Danio rerio mdh2, Malate dehydrogenase [Q7T334]

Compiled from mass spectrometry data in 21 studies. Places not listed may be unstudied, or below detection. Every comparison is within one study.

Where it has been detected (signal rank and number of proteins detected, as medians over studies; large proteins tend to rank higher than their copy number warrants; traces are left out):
• ventricle	#10 of 5000 (1 study)
• atrium	#15 of 5300 (1 study)
• heart	#11 of 1200 (1 study)
• PAC2 cells	#49 of 6400 (1 study)
• heart ventricle	#14 of 440 (1 study)
• heart atrium	#21 of 830 (1 study)
• gut	#22 of 480 (1 study)
• tectum and habenula	#29 of 720 (1 study)
• testis	#42 of 1100 (1 study)
• larval trunk	#110 of 5700 (1 study)
• eye	#60 of 1700 (2 studies, 50 to 71)
• liver	#94 of 3000 (2 studies, 41 to 150)
• larva	#63 of 1300 (1 study)
• embryo	#79 of 1500 (3 studies, 27 to 100)
• telencephalon	#62 of 700 (1 study)
• endothelial cells	#100 of 2000 (1 study)
• sperm	#180 of 4700 (1 study)
• medulla oblongata	#65 of 580 (1 study)
• gastrointestinal tract	#320 of 1700 (1 study)

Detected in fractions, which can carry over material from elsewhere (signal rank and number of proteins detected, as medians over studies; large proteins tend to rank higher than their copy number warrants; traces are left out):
• skeletal muscle, mitochondria	#16 of 1100 (1 study)
• heart ventricle, half-decellularized extracellular matrix	#23 of 370 (1 study)
• heart ventricle, decellularized extracellular matrix	#23 of 360 (1 study)
• retina photoreceptors, outer segments	#55 of 1000 (1 study)
• brain, myelin	#38 of 480 (1 study)

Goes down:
• bbs1 knockout vs wild type, in whole eyes of adult zebrafish: 1.6-fold (n=4)